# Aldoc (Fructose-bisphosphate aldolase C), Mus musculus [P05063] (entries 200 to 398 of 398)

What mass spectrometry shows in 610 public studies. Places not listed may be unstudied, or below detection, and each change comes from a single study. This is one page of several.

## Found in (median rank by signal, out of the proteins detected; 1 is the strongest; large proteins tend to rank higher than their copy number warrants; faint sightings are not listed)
lung adenocarcinoma cells [no. 3400 of 5500 (1 study)]
intestinal epithelial cells [no. 4000 of 7300 (1 study)]
ovary [no. 3900 of 6900 (2 studies, 3200 to 4600)]
heart left ventricle [no. 3500 of 5100 (1 study)]
spleen [no. 4500 of 8200 (6 studies, 560 to 4900)]
tenocytes [no. 4000 of 6200 (1 study)]
glomeruli [no. 5300 of 9700 (1 study)]
ML-1 cells [no. 4500 of 7000 (1 study)]
gonadal adipose tissue [no. 4400 of 6400 (1 study)]
anterior presomitic mesoderm [no. 5000 of 7500 (1 study)]
somites [no. 5000 of 7500 (1 study)]
fibroblasts [no. 5300 of 7900 (1 study)]
hepatoma cells [no. 5800 of 8600 (1 study)]

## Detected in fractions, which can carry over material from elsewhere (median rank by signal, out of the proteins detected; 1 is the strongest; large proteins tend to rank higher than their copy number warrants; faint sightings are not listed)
hippocampus, cytosol [no. 22 of 7800 (1 study)]
inferior colliculus, synaptosome-enriched P2 fraction [no. 19 of 4700 (1 study)]
cerebral cortex, cytosol [no. 33 of 8200 (1 study)]
cerebral cortex, synaptosomes [no. 36 of 8100 (1 study)]
cerebellum, synaptic membranes [no. 34 of 3000 (1 study)]
gastrocnemius muscle, soluble fraction [no. 47 of 4300 (1 study)]
cortical cultures, culture medium (Mus musculus with Human alphaherpesvirus 1) [no. 37 of 2600 (1 study)]
hippocampus, soluble fraction [no. 28 of 1500 (1 study)]
cortical cultures, culture medium [no. 38 of 2500 (1 study)]
brain, synaptic vesicles [no. 50 of 3100 (1 study)]
cortical neurons, membranes [no. 48 of 1900 (1 study)]
brain, synaptoneurosomes [no. 87 of 4300 (1 study)]
brain and spinal cord, myelin [no. 100 of 4400 (1 study)]
spinal cord, insoluble fraction [no. 95 of 3800 (1 study)]
brain microvessels, microvascular fragments [no. 160 of 9100 (1 study)]
synaptosomes [no. 79 of 2300 (2 studies, 53 to 100)]
retina photoreceptor segments, photoreceptor segments [no. 100 of 3000 (1 study)]
striatum, synaptosomes [no. 120 of 4300 (2 studies, 110 to 140)]
retina outer nuclear layer, outer nuclear layer [no. 120 of 3200 (1 study)]
hippocampus, synaptosomes [no. 120 of 3100 (5 studies, 48 to 190)]
brain, extracellular vesicles [no. 80 of 1300 (5 studies, 13 to 360)]
cerebral cortex, synaptoneurosomes [no. 180 of 5500 (2 studies)]
brain, mitochondria [no. 140 of 2400 (3 studies, 44 to 180)]
keratinocytes, culture medium [no. 52 of 330 (1 study)]
brain, membranes [no. 180 of 3700 (4 studies, 50 to 480)]
hippocampus, FACS-sorted mossy fiber synaptosomes [no. 150 of 2400 (1 study)]
striatum synaptosomes, synaptosomes [no. 160 of 2500 (1 study)]
hippocampus, synaptic membranes [no. 170 of 2900 (1 study)]
prefrontal cortex, synaptic membranes [no. 180 of 3100 (1 study)]
retina, membranes [no. 220 of 4200 (1 study)]
hippocampus, P2 membrane fraction [no. 180 of 2900 (1 study)]
bone marrow, cytoplasm [no. 310 of 8000 (1 study)]
brain, ribosomes [no. 65 of 340 (1 study)]
cortical neurons, axons [no. 120 of 1100 (1 study)]
astrocytes, culture medium [no. 230 of 3400 (1 study)]
lens, membranes [no. 75 of 330 (1 study)]
brain, synaptosomes [no. 190 of 1800 (1 study)]
striatum, synaptic membranes [no. 240 of 2700 (2 studies, 220 to 260)]
brain, mitochondrial-derived vesicles [no. 84 of 330 (1 study)]
striatum, extracellular vesicles [no. 130 of 790 (1 study)]
B16-F10 cells, extracellular vesicles [no. 170 of 1300 (1 study)]
striatum, crude synaptosomes [no. 140 of 830 (1 study)]
brain, amyloid plaques [no. 120 of 610 (1 study)]
primary neurons, culture medium [no. 110 of 470 (1 study)]
cerebral cortex, synaptic fraction [no. 210 of 1700 (1 study)]
cortical neuron neurites, neurites [no. 370 of 4500 (1 study)]
frontal cortex, synaptosomes [no. 360 of 3000 (1 study)]
Renca cells, extracellular vesicles [no. 200 of 840 (1 study)]
brain, peptide fraction (molecular weight cut-off filtrate) [no. 180 of 630 (1 study)]
brain, myelin [no. 260 of 1300 (2 studies, 240 to 280)]
RAW264.7 cells, culture medium [no. 200 of 680 (1 study)]
cancer-associated fibroblasts, culture medium [no. 440 of 3400 (1 study)]
forebrain, integral membranes [no. 340 of 1900 (1 study)]
cortical neuron soma, soma [no. 600 of 5800 (1 study)]
Melan-A cells, extracellular vesicles [no. 230 of 830 (1 study)]
cerebral cortex, synaptic membranes [no. 280 of 1100 (1 study)]
skeletal muscle, soluble fraction [no. 470 of 3100 (1 study)]
cultured cancer cell lines, extracellular vesicles [no. 330 of 1400 (1 study)]
brown adipose tissue, mitochondria [no. 600 of 4300 (1 study)]
bone marrow-derived macrophages, culture medium [no. 350 of 1200 (1 study)]
brain, nucleus [no. 600 of 3100 (1 study)]
intestinal organoids, mitochondria [no. 630 of 2700 (1 study)]
brain endothelial cells, extracellular vesicles [no. 870 of 4900 (1 study)]
bone marrow, membranes [no. 1200 of 8900 (1 study)]
heart, mitochondria [no. 700 of 3000 (1 study)]
MH-S cells, extracellular vesicles [no. 860 of 4300 (1 study)]
liver, post-nuclear supernatant [no. 810 of 3800 (1 study)]
liver, cytoplasm [no. 1500 of 6600 (1 study)]
stem cells, chromatin [no. 1200 of 4300 (1 study)]

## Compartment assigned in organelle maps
cytosol [E14TG2a cells, RAW264.7 cells]

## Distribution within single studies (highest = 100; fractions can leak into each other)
right atrium 100, right ventricle 69, left atrium 68
brain 100, liver 9, kidney 9
microglia 100, BV-2 cells 70, cultured microglia 6
cerebellum 100, hippocampus 39, cerebral cortex 38
brain 100, liver 11, kidney 9
brain 100, liver 3, large intestine 3, small intestine 2, down to heart 1
dorsal spinal cord 100, dorsal root ganglion 13, sciatic nerve 6, paw skin 2
fractions of neural stem cells: cytosol 100, whole 55, nucleus 20
posterior presomitic mesoderm 100, anterior presomitic mesoderm 37, somites 36
cerebellum 100, tectum 77, striatum 58, frontal cortex 54, down to olfactory bulb 43
fractions of 4T1 cells: 2800 g pellet 100, large extracellular vesicles 88, small extracellular vesicles 27, blebbisomes 18, down to motile vesicles 16

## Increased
secreted proteins in concentrated culture supernatant of mouse 9091 pancreatic cancer cells; trametinib plus nintedanib (3 days) vs untreated: 12× (n=3)
secreted proteins in concentrated culture supernatant of mouse 9091 pancreatic cancer cells; trametinib plus nintedanib (7 days) vs untreated: 7.7× (n=3)
primary B cells from mouse lymph nodes; activated vs naive: 2.9× (n=3)
splenic CD23+ B cells from mice, purified and stimulated in vitro; TLR9 ligand added vs none, in wild-type B cells stimulated with anti-IgM and anti-CD40: 3.4× (n=4)
splenic CD23+ B cells from mice, purified and stimulated in vitro; TLR9 ligand added vs none, in Rock1 knockout B cells stimulated with anti-IgM and anti-CD40: 4× (n=4)
B cells purified from lymph nodes of adult C57BL/6 mice; anti-IgM (40 h) vs naive: 1.9× (n=3)
B cells purified from lymph nodes of adult C57BL/6 mice; anti-IgM + anti-CD40 (40 h) vs naive: 2.8× (n=3)
B cells purified from lymph nodes of adult C57BL/6 mice; anti-IgM + anti-CD40 + IL-4 (40 h) vs naive: 2.5× (n=3)
B cells purified from lymph nodes of adult C57BL/6 mice; anti-IgM + IL-4 (40 h) vs naive: 1.7× (n=3)
brain of C57BL/6J mice; 4 weeks vs 1 week of age: 5.3× (n=9)
brown adipose tissue of adult mice; germline Ucp1 knockout vs wild type: 1.3× (n=8)
brown adipose tissue of adult male C57BL/6J mice; diet-induced obesity (high-fat diet) vs normal chow control: 2.8× (n=6)
cultured Kras-driven mouse cancer cells (PMXS vector control line); 24 h starvation vs untreated: 2.3× (n=3)
CD8+ T cells from wild-type mice; CD3/CD28 stimulation for 48 h vs not stimulated, Foxk1 knockout: 1.8× (n=4)
cerebrospinal fluid of mice; A30P alpha-synuclein transgenic vs wild type, at 18 months of age: 3.6× (n=6)
cerebrospinal fluid of mice; 18 months vs 3 months of age, A30P transgenic: 10× (n=6)
mouse E14Tg2a embryonic stem cells; CHIR99021 only (PD0325901 withdrawn) for 3 days vs 2iL: 1.9× (n=3)
mouse E14Tg2a embryonic stem cells; PD0325901 only (CHIR99021 withdrawn) for 3 days vs 2iL: 1.9× (n=3)
female 1.8 XX mouse embryonic stem cells; XO vs XX wild type: 2.4× (n=6)
mouse E14 embryonic stem cells cultured without feeders; hypoxia (2% O2, 48 h) vs normoxia (20% O2): 3× (n=2)
mouse E14 embryonic stem cells cultured without feeders; hypoxia (2% O2, 7 days) vs normoxia (20% O2): 3.2× (n=2)
mouse CCE embryonic stem cells; catalytic-mutant LSD1 (A540E/K662A) rescue vs Lsd1 knockout: 1.5× (n=4)
mouse EPP2 pancreatic cancer cells with doxycycline-induced Cas9; 50 nM rapamycin (40 h) vs DMSO in Elp3 knockout cells: 1.6× (n=5)
medium conditioned for 24 h by gonadal white adipose tissue adipocytes from high-fat-diet-fed mice; medium from Atg7 knockout adipocytes vs medium from wild type adipocytes, both on high-fat diet: 4.2× (n=4)
mini-gut organoids grown from mouse Lgr5+ intestinal stem cells in Matrigel; differentiated enterocyte-like state (Wnt inhibition with IWP-2) vs crypt-like state (Wnt stimulation with CHIR99021): 3.6× (n=3)
culture medium of mini-gut organoids grown from mouse Lgr5+ intestinal stem cells; differentiated enterocyte-like state (Wnt inhibition with IWP-2) vs crypt-like state (Wnt stimulation with CHIR99021): 4.4× (n=2)
mini-gut organoids grown in Matrigel from mouse Lgr5+ intestinal stem cells; differentiated (Wnt inhibition, IWP-2) vs crypt-like (Wnt stimulation, CHIR99021): 3.7× (n=3)
kidney of C57BL/6J mice; 4 weeks vs 1 week of age: 3.7× (n=10)
liver of male C57BL/6 mice; NPLC0393 vs no NPLC0393, both with CCl4: 1.5× (n=3)
cytoplasmic fraction of livers from 3-month-old C57BL/6 mice; hepatocyte-specific Atg7 knockout vs control: 1.6×
lung tissue of mice; bleomycin-induced fibrosis at day 28 vs healthy day 0: 1.8× (n=4)
cultured primary mouse mast cells; IL-4 vs untreated: 2.4× (n=4)
cultured primary mouse mast cells; IgE and IL-4 vs untreated: 2.7× (n=4)
cultured primary mouse mast cells; IL-4 and IL-33 vs untreated: 1.6× (n=4)
cultured primary mouse mast cells; IgE, IL-4 and IL-33 vs untreated: 1.5× (n=4)
SILAC heavy-labelled mouse MIN6 insulinoma cells; lean-mouse adipocyte EVs (ultracentrifugation) vs vehicle: 1.8× (n=4)
oocyte-like cells (mini-oocytes) induced in culture from mouse embryonic stem cells vs fully grown oocytes collected from ovaries of mice; 4F mini-oocytes (day 21) vs in vivo fully grown oocytes: 4.4× (n=3)
oocyte-like cells (mini-oocytes) induced in culture from mouse embryonic stem cells vs fully grown oocytes collected from ovaries of mice; 8F mini-oocytes (day 21) vs in vivo fully grown oocytes: 3.6× (n=3)
primary hepatocytes isolated from liver of adult male C57BL/6NTac mice and 2D-cultured vs liver of adult male C57BL/6NTac mice; 24 h 2D culture of primary hepatocytes vs whole liver: 3.2× (n=8)
sorted male germ cells from mouse testis; round spermatids vs late diplotene spermatocytes: 1.9× (n=3)
back skin of mice; old vs young: 1.5× (n=4)
testes of adult mice; Mov10l1 conditional knockout vs littermate control: 1.8× (n=5)

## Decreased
membrane fraction of bone marrow cells from INR leukemic mice co-cultured with bone marrow endothelial cells; Compound 27 Elovl1 inhibitor (7 days) vs vehicle: 3× (n=3)
primary CD4+ T cells from mice transduced with an empty vector; CD3/CD28 activation for 24 h vs non-stimulated, empty vector: 2.5× (n=4)
primary CD4+ T cells from mice transduced with an empty vector; CD3/CD28 activation for 48 h vs non-stimulated, empty vector: 3.6× (n=4)
activated CD8+ T cells from mice; NAE1 knockout vs wild type: quantified only in Wild type (n=4)
EpCAM+ colonic epithelial cells sorted from distal colon of C57BL/6 mice; C. rodentium-attached vs non-attached cells, CRM12 infection at 6 dpi: 1.5× (n=3)
in vitro activated cytotoxic T lymphocytes from mouse, maintained in IL-2; Usp30 knockout vs wild type, IL-2 maintained: 1.9× (n=4)
in vitro activated cytotoxic T lymphocytes from mouse, maintained in IL-2; Usp30 knockout vs wild type, both restimulated with anti-CD3 for 4.5 h plus cycloheximide: 1.9× (n=4)
mouse embryonic fibroblasts; CLPP siRNA vs non-targeting control siRNA: 2.4× (n=4)
mouse embryonic fibroblasts; 1.5 mM IMT (48 h) vs untreated control: 2.1× (n=4)
mouse embryonic stem cells (E14TG2a) differentiated towards epiblast-like cells; 48 h of epiblast-like cell induction vs untreated: 2.8× (n=4)
mouse E14Tg2a embryonic stem cells; epiblast-like stem cells (72 h) vs 2iL ground state: 2× (n=3)
mouse E14Tg2a embryonic stem cells; 2iL to serum/LIF for 1 day vs 2iL: 2× (n=3)
mouse E14Tg2a embryonic stem cells; 2iL to serum/LIF for 3 days vs 2iL: 2.2× (n=3)
46C mouse embryonic stem cells; 2i + LIF medium vs serum + LIF medium: 1.8× (n=2)
epiblast-like cells differentiated for 48 h from mouse J1 embryonic stem cells vs naive mouse J1 embryonic stem cells cultured in 2i/LIF; epiblast-like cells (48 h differentiation) vs naive embryonic stem cells, both wild type: 2.3× (n=3)
mouse embryonic stem cell-derived gastruloids; 48 h vs 0 h: 2.3× (n=3)
mouse embryonic stem cell-derived gastruloids; 72 h vs 0 h: 2.2× (n=3)
mouse embryonic stem cell-derived gastruloids; 96 h vs 0 h: 1.8× (n=3)
organotypic hippocampal slice cultures from C57BL/6 mouse pups; Sindbis-eGFP vector (72 h) vs PBS injection: 1.6× (n=6)
immortalized mouse macrophages (wild type); LPS (6 h) vs untreated: 2× (n=3)
immortalized mouse macrophages (wild type); LPS (24 h) vs untreated: 2× (n=3)
immortalized mouse macrophages with CRISPR MARCKS knockout; LPS (6 h) vs untreated, in MARCKS knockout cells: 2.1× (n=3)
immortalized mouse macrophages with CRISPR MARCKS knockout; LPS (24 h) vs untreated, in MARCKS knockout cells: 2.2× (n=3)
intestinal epithelial cells isolated from the colon of mice; wild-type Citrobacter rodentium infection vs uninfected: 1.3× (n=2)
Lin-negative leukemia stem cells sorted from spleens of leukemic mice; Slc6a6 (TauT) knockout vs wild type: 1.6× (n=5)
liver of mice; CDAHFD vs regular chow: 1.8× (n=6)
liver of mice; 2% cholesterol vs none, both Coasy ASO on CDAHFD: 3.2× (n=6)
liver of male C57BL/6 mice; CCl4 vs olive oil control: 1.4× (n=3)
liver of mice; liver-specific Lonp1 knockout vs wild type: 1.7× (n=3)
liver of mice; partial hepatectomy vs control: 1.6× (n=7)
liver of mice; high-fat diet vs normal chow diet: 2.4× (n=8)
mouse MH22a hepatoma cells; tirapazamine-resistant subline (kept in 5 µM tirapazamine) vs parental line: 1.8× (n=3)
cultured NG2-positive pericytes from mouse skin; siRNA knockdown vs negative control siRNA: 1.7× (n=3)
sciatic nerve of 4-week-old female mice; spared nerve injury vs sham surgery, 14 days after: 1.9× (n=5)
sciatic nerve of 4-week-old male mice; spared nerve injury vs sham surgery, 14 days after: 2.1× (n=6)
sorted male germ cells from mouse testis; zygotene vs leptotene spermatocytes: 2.8× (n=3)
tears of adult female mice; Pax6+/- mutant vs Pax6+/+ control, basal tears: 1.7× (n=5)
in vitro differentiated Th17 T cells from mouse; Stat3 S727 mutant vs wild type: 1.9× (n=4)

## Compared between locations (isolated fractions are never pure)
extracellular vesicles from mouse 4T1 breast cancer cells; MoVes vs small EVs: 1.5× lower (n=3)
extracellular vesicles from mouse 4T1 breast cancer cells; MoVes vs large EVs: 6.6× lower (n=3)
Mus musculus brain; MDVs vs parental mitochondria, PINK1 wild-type: 2.2× lower (n=3)
Mus musculus brain; MDVs vs parental mitochondria, PINK1 knockout: 2.6× lower (n=3)
Mus musculus; brain capillary fraction vs whole brain lysate: 7.6× lower (n=4)
Mus musculus; isolated brain endothelial cells vs full brain tissue: 11× lower (n=4)
Mus musculus synaptic membranes; cerebellum vs hippocampus, males: 1.7× higher (n=4)
Mus musculus; cerebellum vs frontal cortex: 1.8× higher (n=8)
Mus musculus; GFP-positive interneurons vs GFP-negative cells, both from sham mice: 3.6× lower (n=6)
Mus musculus; GFP-positive interneurons vs GFP-negative cells, both sham: 4.8× lower (n=6)
Mus musculus; cTECs vs mTECs: 1.4× lower (n=3)
Mus musculus; dorsal spinal cord vs dorsal root ganglia: 7.8× higher (n=6)
Mus musculus; kidney vs brain: 12× lower (n=2)
Mus musculus; liver vs brain: 11× lower (n=2)
Mus musculus; liver vs brain: 8.8× lower (n=2)
mouse neural stem cells; nucleus vs whole cell input: 2.6× lower (n=4)
mouse neural stem cells; nucleus vs cytosol: 4.9× lower (n=4)
Mus musculus; pDC vs cDC1: 2× higher (n=4)
Mus musculus; pDC vs cDC2: 2.9× higher (n=4)
Mus musculus T-cell blasts; exosomes vs parental cell lysate: 1.9× higher (n=3)
Mus musculus; telencephalon vs cerebellum: 1.3× lower (n=4)

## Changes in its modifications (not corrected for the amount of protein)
K42 lactylation (P05063): cortex of mice; controlled cortical impact vs sham: 3.8× lower (n=5)
S45 phosphorylation (P05063): hippocampus of adult male C57BL/6N mice; pilocarpine-induced status epilepticus vs mock treatment, both 4 h after, diazepam given to both: 1.5× higher (n=4)
S45 phosphorylation (P05063): hippocampus of adult male C57BL/6N mice; pilocarpine-induced status epilepticus vs mock treatment, both 24 h after, diazepam given to both: 1.6× higher (n=4)